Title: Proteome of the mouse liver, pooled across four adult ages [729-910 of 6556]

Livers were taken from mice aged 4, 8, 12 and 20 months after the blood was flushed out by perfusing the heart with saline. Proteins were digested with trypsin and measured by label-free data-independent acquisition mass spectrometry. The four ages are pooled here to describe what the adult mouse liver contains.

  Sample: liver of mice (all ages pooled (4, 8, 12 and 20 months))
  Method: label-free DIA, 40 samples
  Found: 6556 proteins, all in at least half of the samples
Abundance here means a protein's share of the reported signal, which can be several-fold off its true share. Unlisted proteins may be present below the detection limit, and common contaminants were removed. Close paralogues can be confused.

{"Rank": 729, "Symbol": "Hsd17b13", "Name": "17-beta-hydroxysteroid dehydrogenase 13", "Abundance (%)": 0.02, "Seen in": "40/40"}
{"Rank": 730, "Symbol": "Psmb2", "Name": "Proteasome subunit beta type-2", "Abundance (%)": 0.02, "Seen in": "40/40"}
{"Rank": 731, "Symbol": "Fcgr2b", "Name": "Fc receptor, IgG, low affinity IIb", "Abundance (%)": 0.02, "Seen in": "40/40"}
{"Rank": 732, "Symbol": "Pfdn2", "Name": "Prefoldin subunit 2", "Abundance (%)": 0.02, "Seen in": "40/40"}
{"Rank": 733, "Symbol": "H2az1/H2az2", "Name": "Histone H2A.Z", "Abundance (%)": 0.02, "Seen in": "40/40"}
{"Rank": 734, "Symbol": "Cyp2a5", "Name": "Cytochrome P450 2A5", "Abundance (%)": 0.02, "Seen in": "40/40"}
{"Rank": 735, "Symbol": "Aifm1", "Name": "Apoptosis-inducing factor 1, mitochondrial", "Abundance (%)": 0.02, "Seen in": "40/40"}
{"Rank": 736, "Symbol": "Ccdc121", "Name": "Coiled-coil domain-containing 121", "Abundance (%)": 0.02, "Seen in": "39/40"}
{"Rank": 737, "Symbol": "Sec16a", "Name": "Protein transport protein Sec16A", "Abundance (%)": 0.02, "Seen in": "40/40"}
{"Rank": 738, "Symbol": "Maoa", "Name": "Amine oxidase [flavin-containing] A", "Abundance (%)": 0.02, "Seen in": "40/40"}
{"Rank": 739, "Symbol": "Fubp1", "Name": "Far upstream element-binding protein 1", "Abundance (%)": 0.02, "Seen in": "40/40"}
{"Rank": 740, "Symbol": "Ywhag", "Name": "14-3-3 protein gamma", "Abundance (%)": 0.02, "Seen in": "40/40"}
{"Rank": 741, "Symbol": "Glb1", "Name": "Beta-galactosidase", "Abundance (%)": 0.02, "Seen in": "40/40"}
{"Rank": 742, "Symbol": "Acly", "Name": "ATP-citrate synthase", "Abundance (%)": 0.02, "Seen in": "40/40"}
{"Rank": 743, "Symbol": "Txn2", "Name": "Thioredoxin, mitochondrial", "Abundance (%)": 0.02, "Seen in": "40/40"}
{"Rank": 744, "Symbol": "Psma4", "Name": "Proteasome subunit alpha type-4", "Abundance (%)": 0.02, "Seen in": "40/40"}
{"Rank": 745, "Symbol": "Gsta2", "Name": "Glutathione S-transferase A2", "Abundance (%)": 0.02, "Seen in": "40/40"}
{"Rank": 746, "Symbol": "Lactb2", "Name": "Endoribonuclease LACTB2", "Abundance (%)": 0.02, "Seen in": "40/40"}
{"Rank": 747, "Symbol": "Slc25a1", "Name": "Tricarboxylate transport protein, mitochondrial", "Abundance (%)": 0.02, "Seen in": "40/40"}
{"Rank": 748, "Symbol": "Hmga1", "Name": "High mobility group protein HMG-I/HMG-Y", "Abundance (%)": 0.02, "Seen in": "40/40"}
{"Rank": 749, "Symbol": "Mtarc1", "Name": "Mitochondrial amidoxime-reducing component 1", "Abundance (%)": 0.02, "Seen in": "40/40"}
{"Rank": 750, "Symbol": "Mmab", "Name": "Corrinoid adenosyltransferase MMAB", "Abundance (%)": 0.02, "Seen in": "40/40"}
{"Rank": 751, "Symbol": "Gamt", "Name": "Guanidinoacetate N-methyltransferase", "Abundance (%)": 0.02, "Seen in": "40/40"}
{"Rank": 752, "Symbol": "Psme2", "Name": "Proteasome activator complex subunit 2", "Abundance (%)": 0.019, "Seen in": "40/40"}
{"Rank": 753, "Symbol": "Epn1", "Name": "Epsin-1", "Abundance (%)": 0.019, "Seen in": "40/40"}
{"Rank": 754, "Symbol": "Ddrgk1", "Name": "DDRGK domain-containing protein 1", "Abundance (%)": 0.019, "Seen in": "40/40"}
{"Rank": 755, "Symbol": "Chmp5", "Name": "Charged multivesicular body protein 5", "Abundance (%)": 0.019, "Seen in": "40/40"}
{"Rank": 756, "Symbol": "Pcbd2", "Name": "Pterin-4-alpha-carbinolamine dehydratase 2", "Abundance (%)": 0.019, "Seen in": "40/40"}
{"Rank": 757, "Symbol": "Cryz", "Name": "Quinone oxidoreductase", "Abundance (%)": 0.019, "Seen in": "40/40"}
{"Rank": 758, "Symbol": "Alcam", "Name": "CD166 antigen", "Abundance (%)": 0.019, "Seen in": "40/40"}
{"Rank": 759, "Symbol": "Dpp4", "Name": "Dipeptidyl peptidase 4", "Abundance (%)": 0.019, "Seen in": "40/40"}
{"Rank": 760, "Symbol": "Psmb6", "Name": "Proteasome subunit beta type-6", "Abundance (%)": 0.019, "Seen in": "40/40"}
{"Rank": 761, "Symbol": "Tecr", "Name": "Very-long-chain enoyl-CoA reductase", "Abundance (%)": 0.019, "Seen in": "40/40"}
{"Rank": 762, "Symbol": "Pawr", "Name": "PRKC apoptosis WT1 regulator protein", "Abundance (%)": 0.019, "Seen in": "40/40"}
{"Rank": 763, "Symbol": "Ces3b", "Name": "Carboxylesterase 3B", "Abundance (%)": 0.019, "Seen in": "40/40"}
{"Rank": 764, "Symbol": "Sh3bgrl3", "Name": "SH3 domain-binding glutamic acid-rich-like protein 3", "Abundance (%)": 0.019, "Seen in": "40/40"}
{"Rank": 765, "Symbol": "Ndufc2", "Name": "NADH dehydrogenase [ubiquinone] 1 subunit C2", "Abundance (%)": 0.019, "Seen in": "40/40"}
{"Rank": 766, "Symbol": "Lgals9", "Name": "Galectin-9", "Abundance (%)": 0.019, "Seen in": "40/40"}
{"Rank": 767, "Symbol": "Lypla1", "Name": "Acyl-protein thioesterase 1", "Abundance (%)": 0.019, "Seen in": "40/40"}
{"Rank": 768, "Symbol": "Tns1", "Name": "Tensin 1", "Abundance (%)": 0.019, "Seen in": "40/40"}
{"Rank": 769, "Symbol": "Sf1", "Name": "Splicing factor 1", "Abundance (%)": 0.019, "Seen in": "40/40"}
{"Rank": 770, "Symbol": "Pon1", "Name": "Serum paraoxonase/arylesterase 1", "Abundance (%)": 0.019, "Seen in": "40/40"}
{"Rank": 771, "Symbol": "Dhrs1", "Name": "Dehydrogenase/reductase SDR family member 1", "Abundance (%)": 0.019, "Seen in": "40/40"}
{"Rank": 772, "Symbol": "Slco1b2", "Name": "Solute carrier organic anion transporter family member 1B2", "Abundance (%)": 0.019, "Seen in": "40/40"}
{"Rank": 773, "Symbol": "Cyp2d9", "Name": "Cytochrome P450 2D9", "Abundance (%)": 0.019, "Seen in": "40/40"}
{"Rank": 774, "Symbol": "Pgls", "Name": "6-phosphogluconolactonase", "Abundance (%)": 0.019, "Seen in": "40/40"}
{"Rank": 775, "Symbol": "Ptbp1", "Name": "Polypyrimidine tract-binding protein 1", "Abundance (%)": 0.019, "Seen in": "40/40"}
{"Rank": 776, "Symbol": "Q5EBG8", "Name": "Uncharacterized protein C1orf50 homolog", "Abundance (%)": 0.019, "Seen in": "40/40"}
{"Rank": 777, "Symbol": "Aspdh", "Name": "Aspartate dehydrogenase domain-containing protein", "Abundance (%)": 0.019, "Seen in": "40/40"}
{"Rank": 778, "Symbol": "Acp1", "Name": "Low molecular weight phosphotyrosine protein phosphatase", "Abundance (%)": 0.018, "Seen in": "40/40"}
{"Rank": 779, "Symbol": "Slc25a15", "Name": "Mitochondrial ornithine transporter 1", "Abundance (%)": 0.018, "Seen in": "40/40"}
{"Rank": 780, "Symbol": "Fabp2", "Name": "Fatty acid-binding protein, intestinal", "Abundance (%)": 0.018, "Seen in": "40/40"}
{"Rank": 781, "Symbol": "Bcl2l13", "Name": "Bcl-2-like protein 13", "Abundance (%)": 0.018, "Seen in": "40/40"}
{"Rank": 782, "Symbol": "Mtatp8", "Name": "ATP synthase F(0) complex subunit 8", "Abundance (%)": 0.018, "Seen in": "40/40"}
{"Rank": 783, "Symbol": "Cyp4a14", "Name": "Cytochrome P450 4A14", "Abundance (%)": 0.018, "Seen in": "40/40"}
{"Rank": 784, "Symbol": "Iah1", "Name": "Isoamyl acetate-hydrolyzing esterase 1 homolog", "Abundance (%)": 0.018, "Seen in": "40/40"}
{"Rank": 785, "Symbol": "Cd68", "Name": "Macrosialin", "Abundance (%)": 0.018, "Seen in": "40/40"}
{"Rank": 786, "Symbol": "Ugdh", "Name": "UDP-glucose 6-dehydrogenase", "Abundance (%)": 0.018, "Seen in": "40/40"}
{"Rank": 787, "Symbol": "Atp6v1e1", "Name": "V-type proton ATPase subunit E 1", "Abundance (%)": 0.018, "Seen in": "40/40"}
{"Rank": 788, "Symbol": "Dag1", "Name": "Dystroglycan 1", "Abundance (%)": 0.018, "Seen in": "40/40"}
{"Rank": 789, "Symbol": "Cyp1a2", "Name": "Cytochrome P450 1A2", "Abundance (%)": 0.018, "Seen in": "40/40"}
{"Rank": 790, "Symbol": "Ociad1", "Name": "OCIA domain-containing protein 1", "Abundance (%)": 0.018, "Seen in": "40/40"}
{"Rank": 791, "Symbol": "Cr1l", "Name": "Complement component receptor 1-like protein", "Abundance (%)": 0.018, "Seen in": "40/40"}
{"Rank": 792, "Symbol": "Ran", "Name": "GTP-binding nuclear protein Ran", "Abundance (%)": 0.018, "Seen in": "40/40"}
{"Rank": 793, "Symbol": "Synj2bp", "Name": "Synaptojanin-2-binding protein", "Abundance (%)": 0.018, "Seen in": "40/40"}
{"Rank": 794, "Symbol": "Psmd4", "Name": "26S proteasome non-ATPase regulatory subunit 4", "Abundance (%)": 0.018, "Seen in": "40/40"}
{"Rank": 795, "Symbol": "Nolc1", "Name": "Nucleolar and coiled-body phosphoprotein 1", "Abundance (%)": 0.018, "Seen in": "40/40"}
{"Rank": 796, "Symbol": "Ugt1a5", "Name": "UDP-glucuronosyltransferase", "Abundance (%)": 0.018, "Seen in": "40/40"}
{"Rank": 797, "Symbol": "Cxadr", "Name": "Coxsackievirus and adenovirus receptor homolog", "Abundance (%)": 0.018, "Seen in": "40/40"}
{"Rank": 798, "Symbol": "Snrpa", "Name": "U1 small nuclear ribonucleoprotein A", "Abundance (%)": 0.018, "Seen in": "40/40"}
{"Rank": 799, "Symbol": "Kmo", "Name": "Kynurenine 3-monooxygenase", "Abundance (%)": 0.018, "Seen in": "40/40"}
{"Rank": 800, "Symbol": "Psma3", "Name": "Proteasome subunit alpha type-3", "Abundance (%)": 0.018, "Seen in": "40/40"}
{"Rank": 801, "Symbol": "Ddost", "Name": "Dolichyl-diphosphooligosaccharide--protein glycosyltransferase 48 kDa subunit", "Abundance (%)": 0.018, "Seen in": "40/40"}
{"Rank": 802, "Symbol": "Cavin2", "Name": "Caveolae-associated protein 2", "Abundance (%)": 0.017, "Seen in": "40/40"}
{"Rank": 803, "Symbol": "Fxn", "Name": "Frataxin, mitochondrial", "Abundance (%)": 0.017, "Seen in": "40/40"}
{"Rank": 804, "Symbol": "Bckdha", "Name": "2-oxoisovalerate dehydrogenase subunit alpha, mitochondrial", "Abundance (%)": 0.017, "Seen in": "40/40"}
{"Rank": 805, "Symbol": "Fkbp2", "Name": "Peptidyl-prolyl cis-trans isomerase FKBP2", "Abundance (%)": 0.017, "Seen in": "40/40"}
{"Rank": 806, "Symbol": "Mbl2", "Name": "Mannose-binding protein C", "Abundance (%)": 0.017, "Seen in": "40/40"}
{"Rank": 807, "Symbol": "Rab1b", "Name": "Ras-related protein Rab-1B", "Abundance (%)": 0.017, "Seen in": "40/40"}
{"Rank": 808, "Symbol": "Tcea1", "Name": "Transcription elongation factor A protein 1", "Abundance (%)": 0.017, "Seen in": "40/40"}
{"Rank": 809, "Symbol": "Snd1", "Name": "Staphylococcal nuclease domain-containing protein 1", "Abundance (%)": 0.017, "Seen in": "40/40"}
{"Rank": 810, "Symbol": "Myl1", "Name": "Myosin light chain 1/3, skeletal muscle isoform", "Abundance (%)": 0.017, "Seen in": "40/40"}
{"Rank": 811, "Symbol": "Agxt2", "Name": "Alanine--glyoxylate aminotransferase 2, mitochondrial", "Abundance (%)": 0.017, "Seen in": "40/40"}
{"Rank": 812, "Symbol": "Ndufa13", "Name": "NADH dehydrogenase [ubiquinone] 1 alpha subcomplex subunit 13", "Abundance (%)": 0.017, "Seen in": "40/40"}
{"Rank": 813, "Symbol": "Rbm3", "Name": "RNA-binding protein 3", "Abundance (%)": 0.017, "Seen in": "40/40"}
{"Rank": 814, "Symbol": "Zyx", "Name": "Zyxin", "Abundance (%)": 0.017, "Seen in": "40/40"}
{"Rank": 815, "Symbol": "Akr7a2", "Name": "Aflatoxin B1 aldehyde reductase member 2", "Abundance (%)": 0.017, "Seen in": "40/40"}
{"Rank": 816, "Symbol": "Fdps", "Name": "Farnesyl pyrophosphate synthase", "Abundance (%)": 0.017, "Seen in": "40/40"}
{"Rank": 817, "Symbol": "Ddah1", "Name": "N(G),N(G)-dimethylarginine dimethylaminohydrolase 1", "Abundance (%)": 0.017, "Seen in": "40/40"}
{"Rank": 818, "Symbol": "Eif3c", "Name": "Eukaryotic translation initiation factor 3 subunit C", "Abundance (%)": 0.017, "Seen in": "40/40"}
{"Rank": 819, "Symbol": "Gys2", "Name": "Glycogen [starch] synthase, liver", "Abundance (%)": 0.017, "Seen in": "40/40"}
{"Rank": 820, "Symbol": "Gm4952", "Name": "Glycine N-acyltransferase-like protein", "Abundance (%)": 0.017, "Seen in": "40/40"}
{"Rank": 821, "Symbol": "Pbld2", "Name": "Phenazine biosynthesis-like domain-containing protein 2", "Abundance (%)": 0.017, "Seen in": "40/40"}
{"Rank": 822, "Symbol": "Safb2", "Name": "Scaffold attachment factor B2", "Abundance (%)": 0.017, "Seen in": "40/40"}
{"Rank": 823, "Symbol": "Kif13b", "Name": "Kinesin family member 13B", "Abundance (%)": 0.017, "Seen in": "40/40"}
{"Rank": 824, "Symbol": "Gyg1", "Name": "Glycogenin-1", "Abundance (%)": 0.017, "Seen in": "40/40"}
{"Rank": 825, "Symbol": "Siae", "Name": "Sialate O-acetylesterase", "Abundance (%)": 0.017, "Seen in": "40/40"}
{"Rank": 826, "Symbol": "Gna13", "Name": "Guanine nucleotide-binding protein subunit alpha-13", "Abundance (%)": 0.017, "Seen in": "39/40"}
{"Rank": 827, "Symbol": "Hsd17b12", "Name": "Very-long-chain 3-oxoacyl-CoA reductase", "Abundance (%)": 0.017, "Seen in": "40/40"}
{"Rank": 828, "Symbol": "Ganab", "Name": "Neutral alpha-glucosidase AB", "Abundance (%)": 0.017, "Seen in": "40/40"}
{"Rank": 829, "Symbol": "Hsbp1", "Name": "Heat shock factor-binding protein 1", "Abundance (%)": 0.017, "Seen in": "40/40"}
{"Rank": 830, "Symbol": "Gphn", "Name": "Gephyrin", "Abundance (%)": 0.017, "Seen in": "40/40"}
{"Rank": 831, "Symbol": "Mtch2", "Name": "Mitochondrial carrier homolog 2", "Abundance (%)": 0.017, "Seen in": "40/40"}
{"Rank": 832, "Symbol": "Vapa", "Name": "Vesicle-associated membrane protein-associated protein A", "Abundance (%)": 0.017, "Seen in": "40/40"}
{"Rank": 833, "Symbol": "Ugt1a6b", "Name": "UDP-glucuronosyltransferase", "Abundance (%)": 0.017, "Seen in": "40/40"}
{"Rank": 834, "Symbol": "Baat", "Name": "Bile acid-CoA:amino acid N-acyltransferase", "Abundance (%)": 0.017, "Seen in": "40/40"}
{"Rank": 835, "Symbol": "Cpt1a", "Name": "Carnitine O-palmitoyltransferase 1, liver isoform", "Abundance (%)": 0.017, "Seen in": "40/40"}
{"Rank": 836, "Symbol": "Aqp1", "Name": "Aquaporin-1", "Abundance (%)": 0.017, "Seen in": "40/40"}
{"Rank": 837, "Symbol": "Hnrnpc", "Name": "Heterogeneous nuclear ribonucleoproteins C1/C2", "Abundance (%)": 0.017, "Seen in": "40/40"}
{"Rank": 838, "Symbol": "Vamp3", "Name": "Vesicle-associated membrane protein 3", "Abundance (%)": 0.017, "Seen in": "40/40"}
{"Rank": 839, "Symbol": "Eny2", "Name": "Transcription and mRNA export factor ENY2", "Abundance (%)": 0.017, "Seen in": "40/40"}
{"Rank": 840, "Symbol": "Kgd4", "Name": "Alpha-ketoglutarate dehydrogenase component 4", "Abundance (%)": 0.017, "Seen in": "40/40"}
{"Rank": 841, "Symbol": "Ndufs1", "Name": "NADH-ubiquinone oxidoreductase 75 kDa subunit, mitochondrial", "Abundance (%)": 0.017, "Seen in": "40/40"}
{"Rank": 842, "Symbol": "Psma7", "Name": "Proteasome subunit alpha type-7", "Abundance (%)": 0.017, "Seen in": "40/40"}
{"Rank": 843, "Symbol": "Fmo1", "Name": "Flavin-containing monooxygenase 1", "Abundance (%)": 0.017, "Seen in": "40/40"}
{"Rank": 844, "Symbol": "Rac1", "Name": "Ras-related C3 botulinum toxin substrate 1", "Abundance (%)": 0.016, "Seen in": "40/40"}
{"Rank": 845, "Symbol": "Sult2a1", "Name": "Sulfotransferase 2A1", "Abundance (%)": 0.016, "Seen in": "33/40"}
{"Rank": 846, "Symbol": "Stt3a", "Name": "Dolichyl-diphosphooligosaccharide--protein glycosyltransferase subunit STT3A", "Abundance (%)": 0.016, "Seen in": "40/40"}
{"Rank": 847, "Symbol": "Nfyb", "Name": "Nuclear transcription factor Y subunit beta", "Abundance (%)": 0.016, "Seen in": "33/40"}
{"Rank": 848, "Symbol": "Apoc4", "Name": "Apolipoprotein C-IV", "Abundance (%)": 0.016, "Seen in": "40/40"}
{"Rank": 849, "Symbol": "Rdh16f2", "Name": "Cis-retinol/3alpha hydroxysterol short-chain dehydrogenase-like protein", "Abundance (%)": 0.016, "Seen in": "40/40"}
{"Rank": 850, "Symbol": "Aldh1a7", "Name": "Aldehyde dehydrogenase, cytosolic 1", "Abundance (%)": 0.016, "Seen in": "40/40"}
{"Rank": 851, "Symbol": "Pdha1", "Name": "Pyruvate dehydrogenase E1 component subunit alpha, somatic form, mitochondrial", "Abundance (%)": 0.016, "Seen in": "40/40"}
{"Rank": 852, "Symbol": "Ubxn2b", "Name": "UBX domain-containing protein 2B", "Abundance (%)": 0.016, "Seen in": "40/40"}
{"Rank": 853, "Symbol": "Amacr", "Name": "Alpha-methylacyl-CoA racemase", "Abundance (%)": 0.016, "Seen in": "40/40"}
{"Rank": 854, "Symbol": "Ubtf", "Name": "Nucleolar transcription factor 1", "Abundance (%)": 0.016, "Seen in": "40/40"}
{"Rank": 855, "Symbol": "Surf4", "Name": "Surfeit locus protein 4", "Abundance (%)": 0.016, "Seen in": "40/40"}
{"Rank": 856, "Symbol": "H1-1", "Name": "Histone H1.1", "Abundance (%)": 0.016, "Seen in": "40/40"}
{"Rank": 857, "Symbol": "Isoc2a", "Name": "Isochorismatase domain-containing protein 2A", "Abundance (%)": 0.016, "Seen in": "40/40"}
{"Rank": 858, "Symbol": "Kynu", "Name": "Kynureninase", "Abundance (%)": 0.016, "Seen in": "40/40"}
{"Rank": 859, "Symbol": "Acin1", "Name": "Apoptotic chromatin condensation inducer in the nucleus", "Abundance (%)": 0.016, "Seen in": "40/40"}
{"Rank": 860, "Symbol": "Atp5mj", "Name": "ATP synthase F(0) complex subunit j, mitochondrial", "Abundance (%)": 0.016, "Seen in": "40/40"}
{"Rank": 861, "Symbol": "Aldh5a1", "Name": "Succinate-semialdehyde dehydrogenase, mitochondrial", "Abundance (%)": 0.016, "Seen in": "40/40"}
{"Rank": 862, "Symbol": "Lamtor5", "Name": "Ragulator complex protein LAMTOR5", "Abundance (%)": 0.016, "Seen in": "40/40"}
{"Rank": 863, "Symbol": "Cnpy3", "Name": "Protein canopy homolog 3", "Abundance (%)": 0.016, "Seen in": "40/40"}
{"Rank": 864, "Symbol": "Coro1b", "Name": "Coronin-1B", "Abundance (%)": 0.016, "Seen in": "40/40"}
{"Rank": 865, "Symbol": "Hspa4", "Name": "Heat shock 70 kDa protein 4", "Abundance (%)": 0.016, "Seen in": "40/40"}
{"Rank": 866, "Symbol": "Ndufv1", "Name": "NADH dehydrogenase [ubiquinone] flavoprotein 1, mitochondrial", "Abundance (%)": 0.016, "Seen in": "40/40"}
{"Rank": 867, "Symbol": "Tsr2", "Name": "Pre-rRNA-processing protein TSR2 homolog", "Abundance (%)": 0.016, "Seen in": "40/40"}
{"Rank": 868, "Symbol": "Ugt3a2", "Name": "UDP-glucuronosyltransferase 3A2", "Abundance (%)": 0.016, "Seen in": "40/40"}
{"Rank": 869, "Symbol": "Cyp2c70", "Name": "Cytochrome P450 2C70", "Abundance (%)": 0.016, "Seen in": "40/40"}
{"Rank": 870, "Symbol": "Stx12", "Name": "Syntaxin-12", "Abundance (%)": 0.016, "Seen in": "40/40"}
{"Rank": 871, "Symbol": "Myl12a", "Name": "Myosin, light chain 12A, regulatory, non-sarcomeric", "Abundance (%)": 0.016, "Seen in": "40/40"}
{"Rank": 872, "Symbol": "Plec", "Name": "Plectin", "Abundance (%)": 0.016, "Seen in": "40/40"}
{"Rank": 873, "Symbol": "Tgm2", "Name": "Protein-glutamine gamma-glutamyltransferase 2", "Abundance (%)": 0.016, "Seen in": "40/40"}
{"Rank": 874, "Symbol": "Ndufb3", "Name": "NADH dehydrogenase [ubiquinone] 1 beta subcomplex subunit 3", "Abundance (%)": 0.016, "Seen in": "40/40"}
{"Rank": 875, "Symbol": "G3bp2", "Name": "Ras GTPase-activating protein-binding protein 2", "Abundance (%)": 0.016, "Seen in": "40/40"}
{"Rank": 876, "Symbol": "Ubxn1", "Name": "UBX domain-containing protein 1", "Abundance (%)": 0.015, "Seen in": "40/40"}
{"Rank": 877, "Symbol": "Dhrs4", "Name": "Dehydrogenase/reductase SDR family member 4", "Abundance (%)": 0.015, "Seen in": "40/40"}
{"Rank": 878, "Symbol": "S100a8", "Name": "Protein S100-A8", "Abundance (%)": 0.015, "Seen in": "40/40"}
{"Rank": 879, "Symbol": "Txndc5", "Name": "Thioredoxin domain-containing protein 5", "Abundance (%)": 0.015, "Seen in": "40/40"}
{"Rank": 880, "Symbol": "Ube2n", "Name": "Ubiquitin-conjugating enzyme E2 N", "Abundance (%)": 0.015, "Seen in": "40/40"}
{"Rank": 881, "Symbol": "Pcnp", "Name": "PEST proteolytic signal-containing nuclear protein", "Abundance (%)": 0.015, "Seen in": "40/40"}
{"Rank": 882, "Symbol": "Cyp51a1", "Name": "Lanosterol 14-alpha demethylase", "Abundance (%)": 0.015, "Seen in": "40/40"}
{"Rank": 883, "Symbol": "Clu", "Name": "Clusterin", "Abundance (%)": 0.015, "Seen in": "40/40"}
{"Rank": 884, "Symbol": "Epb41", "Name": "Protein 4.1", "Abundance (%)": 0.015, "Seen in": "40/40"}
{"Rank": 885, "Symbol": "Tubb2a", "Name": "Tubulin beta-2A chain", "Abundance (%)": 0.015, "Seen in": "40/40"}
{"Rank": 886, "Symbol": "Nqo2", "Name": "Ribosyldihydronicotinamide dehydrogenase [quinone]", "Abundance (%)": 0.015, "Seen in": "40/40"}
{"Rank": 887, "Symbol": "Jchain", "Name": "Immunoglobulin J chain", "Abundance (%)": 0.015, "Seen in": "40/40"}
{"Rank": 888, "Symbol": "Hmgn2", "Name": "Non-histone chromosomal protein HMG-17", "Abundance (%)": 0.015, "Seen in": "40/40"}
{"Rank": 889, "Symbol": "Pigr", "Name": "Polymeric immunoglobulin receptor", "Abundance (%)": 0.015, "Seen in": "40/40"}
{"Rank": 890, "Symbol": "Mtss1", "Name": "Protein MTSS 1", "Abundance (%)": 0.015, "Seen in": "40/40"}
{"Rank": 891, "Symbol": "Pdhb", "Name": "Pyruvate dehydrogenase E1 component subunit beta, mitochondrial", "Abundance (%)": 0.015, "Seen in": "40/40"}
{"Rank": 892, "Symbol": "Keg1", "Name": "Glycine N-acyltransferase-like protein Keg1", "Abundance (%)": 0.015, "Seen in": "40/40"}
{"Rank": 893, "Symbol": "Atp1b1", "Name": "Sodium/potassium-transporting ATPase subunit beta-1", "Abundance (%)": 0.015, "Seen in": "40/40"}
{"Rank": 894, "Symbol": "Dpyd", "Name": "Dihydropyrimidine dehydrogenase [NADP(+)]", "Abundance (%)": 0.015, "Seen in": "40/40"}
{"Rank": 895, "Symbol": "Mettl26", "Name": "Methyltransferase-like 26", "Abundance (%)": 0.015, "Seen in": "40/40"}
{"Rank": 896, "Symbol": "Cd36", "Name": "Platelet glycoprotein 4", "Abundance (%)": 0.015, "Seen in": "40/40"}
{"Rank": 897, "Symbol": "Hp", "Name": "Haptoglobin", "Abundance (%)": 0.015, "Seen in": "40/40"}
{"Rank": 898, "Symbol": "Ak4", "Name": "Adenylate kinase 4, mitochondrial", "Abundance (%)": 0.015, "Seen in": "40/40"}
{"Rank": 899, "Symbol": "Rdh16", "Name": "Retinol dehydrogenase 16", "Abundance (%)": 0.015, "Seen in": "40/40"}
{"Rank": 900, "Symbol": "Gckr", "Name": "Glucokinase regulatory protein", "Abundance (%)": 0.015, "Seen in": "40/40"}
{"Rank": 901, "Symbol": "Dnaja2", "Name": "DnaJ homolog subfamily A member 2", "Abundance (%)": 0.015, "Seen in": "40/40"}
{"Rank": 902, "Symbol": "Pccb", "Name": "Propionyl-CoA carboxylase beta chain, mitochondrial", "Abundance (%)": 0.015, "Seen in": "40/40"}
{"Rank": 903, "Symbol": "Fcgr3", "Name": "Low affinity immunoglobulin gamma Fc region receptor III", "Abundance (%)": 0.015, "Seen in": "40/40"}
{"Rank": 904, "Symbol": "Acox2", "Name": "Peroxisomal acyl-coenzyme A oxidase 2", "Abundance (%)": 0.015, "Seen in": "40/40"}
{"Rank": 905, "Symbol": "Hrg", "Name": "Histidine-rich glycoprotein", "Abundance (%)": 0.015, "Seen in": "40/40"}
{"Rank": 906, "Symbol": "Sfpq", "Name": "Splicing factor, proline- and glutamine-rich", "Abundance (%)": 0.015, "Seen in": "40/40"}
{"Rank": 907, "Symbol": "Hspg2", "Name": "Basement membrane-specific heparan sulfate proteoglycan core protein", "Abundance (%)": 0.015, "Seen in": "40/40"}
{"Rank": 908, "Symbol": "Sec61a1", "Name": "Protein transport protein Sec61 subunit alpha isoform 1", "Abundance (%)": 0.015, "Seen in": "40/40"}
{"Rank": 909, "Symbol": "Ndufb11", "Name": "NADH dehydrogenase [ubiquinone] 1 beta subcomplex subunit 11, mitochondrial", "Abundance (%)": 0.015, "Seen in": "40/40"}
{"Rank": 910, "Symbol": "H6pd", "Name": "GDH/6PGL endoplasmic bifunctional protein", "Abundance (%)": 0.015, "Seen in": "40/40"}